== Glycerol-3-phosphate phosphatase (PGP), Homo sapiens (entries 1 to 257 of 773) ==

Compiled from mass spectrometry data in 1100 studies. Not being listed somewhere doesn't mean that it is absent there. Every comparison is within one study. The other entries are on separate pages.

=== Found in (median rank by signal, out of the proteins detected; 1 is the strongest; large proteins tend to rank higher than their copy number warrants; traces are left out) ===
blood — no. 260 of 3400 (1 study)
MFM223 and MDA-MB-231 cells — no. 500 of 6900 (1 study)
OPM-2 cells — no. 680 of 8100 (1 study)
QBI-293 cells — no. 650 of 7000 (1 study)
A2780 cells — no. 610 of 6100 (4 studies, 450 to 1000)
IGROV1 cells — no. 590 of 5200 (1 study)
MD55A3 cells — no. 760 of 7700 (1 study)
lymphoma cell lines — no. 880 of 9100 (1 study)
HEK293A cells — no. 640 of 4400 (1 study)
cultured adipocytes — no. 750 of 6000 (1 study)
trophectoderm-like cells — no. 930 of 8600 (1 study)
jejunal enteroids — no. 860 of 6700 (1 study)
1321N1 cells — no. 1100 of 11000 (1 study)
sperm — no. 540 of 2600 (9 studies, middle half 530 to 730)
LM3 cells — no. 780 of 5300 (1 study)
prostate cancer organoids — no. 930 of 7100 (1 study)
ABC-1 cells — no. 660 of 3300 (1 study)
LX-2 cells — no. 980 of 7300 (2 studies, 630 to 1300)
lung adenocarcinoma cells — no. 990 of 7100 (2 studies, 880 to 1100)
myocardium — no. 640 of 2800 (1 study)
aortic smooth muscle cells — no. 900 of 5300 (1 study)
soleus muscle — no. 840 of 4700 (2 studies, 780 to 910)
perirhinal cortex — no. 890 of 4900 (1 study)
HEK293T cells (Homo sapiens with Severe acute respiratory syndrome coronavirus 2) — no. 930 of 5200 (1 study)
red blood cells — no. 360 of 800 (4 studies, 200 to 440)
epithelial cells — no. 690 of 2900 (1 study)
LS180 cells — no. 1300 of 11000 (1 study)
semen — no. 560 of 1800 (1 study)
KURAMOCHI cells — no. 950 of 5100 (1 study)
choroid plexus organoids — no. 1100 of 6300 (1 study)
HEK293T cells (Homo sapiens with Human immunodeficiency virus 2) — no. 380 of 820 (1 study)
mammary xenograft tumor (Homo sapiens with Mus musculus) — no. 1200 of 8100 (1 study)
CaOV3 cells — no. 970 of 5000 (1 study)
hESC-derived organoids — no. 1200 of 7200 (1 study)
intervertebral disc — no. 520 of 1400 (1 study)
substantia nigra — no. 1000 of 5000 (2 studies, 980 to 1000)
skeletal muscle fibers — no. 700 of 2400 (5 studies, 580 to 2100)
neural stem cells — no. 1300 of 8400 (2 studies, 1000 to 1600)
kidney endothelial cells — no. 1300 of 8500 (1 study)
neuroepithelial stem cells — no. 830 of 3200 (1 study)
right atrium — no. 1100 of 5200 (2 studies)
lung endothelial cells — no. 1300 of 8500 (1 study)
imBMEP-A cells — no. 870 of 3500 (1 study)
NIH:OVCAR-3 cells — no. 1000 of 4900 (1 study)
coronary artery endothelial cells — no. 1000 of 4700 (3 studies, 1000 to 2100)
entorhinal cortex — no. 1000 of 4800 (1 study)
germinal vesicle oocytes — no. 1100 of 6000 (1 study)
BeWo b30 cells — no. 940 of 4000 (1 study)
Panc-1 cells — no. 1100 of 5600 (8 studies, middle half 870 to 1400)
right ventricle myocardium — no. 780 of 2600 (1 study)
SCC13 cells — no. 1000 of 4400 (1 study)
Merkel cell carcinoma xenograft tumor (Homo sapiens with Mus musculus) — no. 1600 of 11000 (1 study)
seminal plasma — no. 430 of 780 (1 study)
T2 cells — no. 1100 of 4700 (1 study)
Caco-2 cells (Homo sapiens with Severe acute respiratory syndrome coronavirus 2) — no. 1100 of 5100 (4 studies, 920 to 1300)
Calu-3 cells (Homo sapiens with Severe acute respiratory syndrome coronavirus 2) — no. 1300 of 7400 (4 studies, 770 to 1900)
heart left ventricle — no. 1000 of 4300 (4 studies, 540 to 1500)
LS174T cells — no. 1100 of 4700 (2 studies, 950 to 1200)
EBC-1 cells — no. 1100 of 5000 (2 studies, 870 to 1300)
skeletal muscle — no. 730 of 2200 (15 studies, middle half 620 to 840)
KM12C cells — no. 1300 of 6800 (1 study)
Caki-2 cells — no. 910 of 3300 (1 study)
cardiac endothelial cells — no. 1500 of 8400 (1 study)
A549 cells (Homo sapiens with Influenza B virus) — no. 1200 of 5300 (1 study)
THP-1 cells (Homo sapiens with Semliki Forest virus) — no. 1100 of 4900 (1 study)
left ventricle — no. 1100 of 5000 (5 studies, 860 to 2300)
brain endothelial cells — no. 1500 of 8500 (1 study)
HL-60 cells — no. 1200 of 5400 (5 studies, 420 to 2500)
SK-MEL-28 cells — no. 1300 of 7000 (2 studies)
LP-1 cells — no. 1500 of 8100 (1 study)
THP-1 cells — no. 1100 of 4800 (17 studies, middle half 970 to 1900)
pheochromocytoma cells — no. 970 of 3600 (1 study)
reticulocytes — no. 560 of 1200 (1 study)
blastocyst — no. 1200 of 5800 (1 study)
Huh1 cells — no. 1300 of 5900 (2 studies, 990 to 1500)
trophoblast stem cells — no. 1200 of 5200 (2 studies, 880 to 1500)
blood outgrowth endothelial cells — no. 1500 of 8300 (1 study)
left atrium — no. 1200 of 5300 (1 study)
SK-BR-3 cells — no. 1300 of 5600 (3 studies, 830 to 2100)
microglia — no. 1400 of 7200 (1 study)
brain — no. 1100 of 4300 (4 studies, 490 to 2900)
OV81.2 cells — no. 1400 of 7200 (1 study)
renal proximal tubular epithelial cells (Homo sapiens with BK polyomavirus) — no. 1500 of 7500 (1 study)
ES-2 cells — no. 1200 of 4800 (1 study)
H9 embryonic stem cells — no. 1200 of 4600 (1 study)
MCF-7 cells — no. 1200 of 4600 (32 studies, middle half 1000 to 1500)
NCI-H292 cells — no. 1300 of 6000 (1 study)
SEM cells — no. 1600 of 8100 (1 study)
PANC-1 and stellate cell co-culture — no. 820 of 2200 (1 study)
MDA-MB-231-LM2 cells — no. 1300 of 5600 (1 study)
CD4+ CAR-T cells — no. 1300 of 5100 (1 study)
liver endothelial cells — no. 1600 of 8400 (1 study)
SK-MEL-2 cells — no. 1400 of 6600 (1 study)
pancreatic stellate cells — no. 1200 of 4200 (1 study)
THP-1 macrophages — no. 1200 of 4800 (9 studies, middle half 1100 to 1400)
RC-K8 cells — no. 1600 of 7800 (1 study)
type 2 skeletal muscle fibers — no. 770 of 1900 (1 study)
SK-N-BE(2)-C cells — no. 1200 of 4700 (1 study)
JHOC-5 cells — no. 1500 of 6900 (2 studies, 790 to 2200)
SNU-C5 cells (Homo sapiens with Escherichia coli) — no. 1700 of 9100 (1 study)
melanoma — no. 1500 of 7300 (3 studies, 1400 to 3300)
cerebral organoids — no. 1400 of 5700 (6 studies, 890 to 3800)
cultured breast cell line — no. 1500 of 6900 (1 study)
OCI-Ly1 cells — no. 1600 of 7900 (1 study)
VL-17A cells — no. 1400 of 6100 (1 study)
renal proximal tubular epithelial cells — no. 1600 of 7500 (1 study)
Caco-2 cells — no. 1200 of 4500 (7 studies, 550 to 1800)
SUM159PT cells — no. 1400 of 5600 (5 studies, 860 to 2800)
brainstem — no. 1200 of 4000 (1 study)
CD8+ CAR-T cells — no. 1500 of 6400 (1 study)
stem cell-derived cerebral organoids — no. 1400 of 5600 (1 study)
placenta barrier model — no. 1500 of 7000 (1 study)
SW1463 cells — no. 1700 of 8600 (1 study)
HEK293 Flp-In cells — no. 1700 of 8400 (1 study)
Calu-3 cells — no. 1600 of 7400 (2 studies, 1100 to 2100)
SNU-C5 cells — no. 1600 of 8000 (1 study)
OVSAHO cells — no. 1300 of 5000 (1 study)
RPMI-8226 cells — no. 1500 of 6200 (2 studies, 1200 to 1700)
293T cells (Homo sapiens with Severe acute respiratory syndrome coronavirus 2) — no. 1600 of 7600 (1 study)
Flp-In 293 cells — no. 1600 of 7700 (1 study)
Huh7 cells (Homo sapiens with SARS coronavirus) — no. 1500 of 6500 (1 study)
type 1 skeletal muscle fibers — no. 810 of 1900 (1 study)
BT-474 cells — no. 1400 of 5800 (4 studies, 1000 to 2800)
granulosa cells — no. 1400 of 5700 (1 study)
H441 cells — no. 1600 of 7700 (2 studies, 1400 to 1900)
cancer cell lines — no. 1600 of 6900 (2 studies, 1000 to 2100)
bone marrow reticulocytes — no. 780 of 1700 (1 study)
Huh7 xenograft tumor (Homo sapiens with Mus musculus) — no. 1200 of 4400 (1 study)
interventricular septum — no. 1400 of 5400 (1 study)
HEK293T cells — no. 1400 of 5300 (46 studies, middle half 1000 to 1600)
SNU-423 cells — no. 1500 of 6600 (1 study)
mammary epithelial and breast cancer cell lines — no. 1200 of 4300 (1 study)
MCF7-TR cells — no. 1100 of 3100 (1 study)
prostate tumor orthograft (Homo sapiens with Mus musculus) — no. 1000 of 3000 (1 study)
pancreatic duct-like organoids — no. 1400 of 5200 (2 studies, 1300 to 1400)
frontal cortex — no. 1200 of 3900 (4 studies, 950 to 2200)
MDA-MB-415 cells — no. 1200 of 4000 (1 study)
NB1 cells — no. 1700 of 8300 (2 studies, 1600 to 1800)
HEK293T cells (Homo sapiens with Human immunodeficiency virus 1) — no. 540 of 800 (1 study)
MO3.13 cells — no. 970 of 2600 (2 studies, 720 to 1200)
jejunal mucosa — no. 1500 of 6400 (1 study)
luminal progenitor cells — no. 1500 of 5800 (1 study)
GSC456 glioblastoma stem cells — no. 1600 of 7000 (1 study)
pancreatic neuroendocrine neoplasm — no. 1600 of 7000 (1 study)
colorectal adenoma — no. 1400 of 5200 (2 studies, 1300 to 1600)
iPSC-derived cardiomyocyte differentiation culture — no. 1300 of 4400 (1 study)
AGS cells — no. 1400 of 5300 (3 studies, 1400 to 1700)
Huh7 cells — no. 1700 of 7300 (10 studies, middle half 1200 to 2000)
RKO cells — no. 1500 of 5900 (7 studies, 1400 to 2400)
LS1034 cells — no. 1800 of 7900 (1 study)
HEK293 cells — no. 1500 of 5700 (50 studies, middle half 1100 to 2100)
endothelial colony forming cells — no. 1800 of 8300 (1 study)
induced pluripotent stem cells — no. 1700 of 7300 (18 studies, middle half 1500 to 2100)
PC-3 cells — no. 1600 of 6600 (8 studies, middle half 1500 to 2200)
2-cell embryo — no. 1600 of 6100 (1 study)
CA1 region of hippocampus — no. 1500 of 5300 (1 study)
cervical squamous cell carcinoma cells — no. 1600 of 6300 (1 study)
NCI-H2030 cells — no. 1500 of 5600 (2 studies, 1100 to 2000)
brain microvascular endothelial cells — no. 1400 of 4900 (5 studies, 1200 to 1500)
left ventricle myocardium — no. 1100 of 2700 (2 studies, 840 to 1300)
IMR-90 cells — no. 1800 of 7500 (1 study)
BT12 cells — no. 990 of 2400 (1 study)
MV4-11 cells — no. 1600 of 6300 (6 studies, 1000 to 1800)
DLD-1 cells — no. 1300 of 4200 (8 studies, middle half 1200 to 1500)
heart — no. 1100 of 2800 (5 studies, 560 to 1800)
KM12SM cells — no. 1700 of 6700 (1 study)
rectal cancer — no. 1300 of 4000 (1 study)
MM.1S cells — no. 1600 of 5600 (8 studies, middle half 1300 to 2000)
U1 cells (Homo sapiens with Human immunodeficiency virus 1) — no. 1700 of 6400 (1 study)
MOLM-13 cells — no. 1400 of 4800 (4 studies, 860 to 2000)
mature monocyte-derived dendritic cells (Homo sapiens with human herpesvirus 1) — no. 1300 of 3800 (1 study)
OVCAR-8 cells — no. 1600 of 6000 (3 studies, 1100 to 2700)
A549-hACE2 cells (Homo sapiens with Severe acute respiratory syndrome coronavirus 2) — no. 1700 of 6700 (1 study)
dentate gyrus — no. 1500 of 4900 (1 study)
OECM-1 cells — no. 1700 of 6700 (1 study)
HAP1 cells — no. 1800 of 7000 (12 studies, middle half 1500 to 2000)
A549 cells — no. 1700 of 6300 (27 studies, middle half 1300 to 2100)
WM-266-4 cells — no. 1000 of 2500 (1 study)
A549-ACE2 cells (Homo sapiens with Severe acute respiratory syndrome coronavirus 2) — no. 1600 of 5700 (3 studies, 1200 to 2200)
Ishikawa cells — no. 1500 of 5400 (2 studies, 1500 to 1600)
A549-hACE2 cells — no. 1700 of 6700 (1 study)
colorectal cancer organoids — no. 1700 of 6200 (3 studies, 740 to 3000)
alveolar type 2 epithelial cells — no. 1100 of 2600 (1 study)
prefrontal cortex — no. 1500 of 5100 (2 studies, 700 to 2300)
stem cell-derived islets — no. 1500 of 4700 (1 study)
iPSC-derived dopaminergic neurons — no. 2000 of 8800 (1 study)
A1847 cells — no. 1400 of 4400 (1 study)
22Rv1 cells — no. 1500 of 5100 (9 studies, middle half 1200 to 1900)
NCI-H1975 cells — no. 1600 of 5500 (2 studies, 1200 to 2000)
iPSC-derived midbrain dopaminergic neurons — no. 1800 of 6800 (2 studies, 1200 to 2300)
293T cells — no. 1600 of 5400 (2 studies, 1500 to 1700)
PL-21 cells — no. 1600 of 5700 (1 study)
HCT116 cells — no. 1600 of 5300 (33 studies, middle half 1400 to 1900)
SiHa cells (Homo sapiens with Human papillomavirus type 16) — no. 1400 of 3900 (1 study)
pluripotent stem cells — no. 1600 of 5600 (1 study)
aortic endothelial cells — no. 1700 of 6100 (2 studies, 1600 to 1800)
intestinal organoid monolayers (Homo sapiens with microbial community) — no. 1700 of 6300 (1 study)
MM6 cells — no. 1700 of 5900 (1 study)
OE33 cells — no. 1600 of 5500 (1 study)
intervertebral disc (Homo sapiens with Mycobacterium tuberculosis) — no. 810 of 1400 (1 study)
UMRC-2 cells — no. 1100 of 2400 (1 study)
urothelial cells — no. 1900 of 7500 (1 study)
cerebral cortex — no. 1600 of 5500 (5 studies, 1300 to 1900)
prostate cancer cells — no. 2000 of 8400 (2 studies, 1200 to 2800)
low-density neutrophils — no. 1200 of 3200 (1 study)
ACHN cells — no. 1300 of 3400 (1 study)
myotubes — no. 1500 of 4800 (1 study)
K562 cells — no. 1700 of 6000 (22 studies, middle half 1200 to 2000)
CD8+ T cells — no. 1200 of 2900 (1 study)
Expi293F cells — no. 1300 of 3400 (1 study)
HT-29 cells — no. 1900 of 7500 (5 studies, 1400 to 2100)
Mono-Mac-6 cells — no. 1700 of 6000 (1 study)
A549 cells (Homo sapiens with Severe acute respiratory syndrome coronavirus 2) — no. 1400 of 4100 (4 studies, 1200 to 1900)
monocyte-derived mature dendritic cells (Homo sapiens with Human alphaherpesvirus 1) — no. 1400 of 3900 (1 study)
DU145 cells — no. 1800 of 6200 (2 studies, 1700 to 1800)
testis — no. 1400 of 3900 (2 studies, 590 to 2200)
MCF7 and T47D cells — no. 1900 of 7400 (1 study)
KM12L4a cells — no. 1700 of 5600 (1 study)
U251 cells — no. 1800 of 6600 (2 studies, 1500 to 2100)
A549 cells (Homo sapiens with Simian adenovirus Y25 with Severe acute respiratory syndrome coronavirus 2) — no. 1800 of 6400 (1 study)
HCT-15 cells — no. 1700 of 5900 (2 studies, 1700 to 1800)
MCF10A cells — no. 1800 of 6000 (8 studies, middle half 1400 to 2200)
blood neutrophils — no. 1400 of 4000 (7 studies, 930 to 1600)
LUHMES cells — no. 1600 of 4700 (2 studies, 1200 to 1900)
embryonic stem cells — no. 1900 of 7200 (5 studies, 1200 to 2600)
cholangiocytes — no. 2000 of 7500 (1 study)
fibroblasts (Homo sapiens with human cytomegalovirus) — no. 1900 of 6600 (1 study)
Huh7 cells (Homo sapiens with MERS coronavirus) — no. 1900 of 6900 (1 study)
nasal secretions — no. 860 of 1400 (1 study)
motor cortex — no. 1300 of 3000 (1 study)
NT2-D1 cells — no. 1600 of 4800 (1 study)
brain organoids (Homo sapiens with Oropouche virus) — no. 1700 of 5200 (1 study)
H1299 cells — no. 2000 of 7300 (3 studies, 1000 to 3100)
RMG-1 cells — no. 1200 of 2500 (1 study)
HepG2 cells — no. 1800 of 5800 (21 studies, middle half 1500 to 2300)
H460 cells — no. 1600 of 4800 (2 studies, 1400 to 1800)
HFFF-TERT fibroblasts (Homo sapiens with Human betaherpesvirus 5) — no. 2100 of 7800 (1 study)
cardiac organoids — no. 1700 of 5200 (2 studies, 1200 to 2100)
head and neck squamous cell carcinoma tumor — no. 2300 of 9200 (1 study)
LPS141 cells — no. 1900 of 6600 (1 study)
GP2d cells — no. 1900 of 6200 (1 study)
iPSC-derived neural cells — no. 2200 of 8300 (1 study)
medulla oblongata — no. 1300 of 2900 (1 study)
TT cells — no. 2100 of 8100 (1 study)
gingival fibroblasts (Homo sapiens with Human alphaherpesvirus 1) — no. 1700 of 5200 (1 study)
induced hepatocytes — no. 1800 of 5900 (1 study)
SK-OV-3 cells — no. 1600 of 4400 (4 studies, 940 to 1700)
SK-N-BE(2) cells — no. 1900 of 6600 (2 studies, 1000 to 2800)
urothelial cells (Homo sapiens with BK polyomavirus) — no. 2100 of 7500 (1 study)
parietal cortex — no. 1500 of 3700 (1 study)
jejunal enterocytes — no. 1900 of 6200 (1 study)
monocyte-derived macrophages — no. 1800 of 5800 (5 studies, 1200 to 3500)
1BR3-hTERT cells — no. 2100 of 7400 (1 study)
oocytes — no. 1100 of 1900 (1 study)
iPSC-derived microglia — no. 1900 of 6500 (3 studies, 1500 to 2900)
T cells — no. 1600 of 4400 (3 studies, 1100 to 1900)
PSN1 cells — no. 2300 of 8900 (1 study)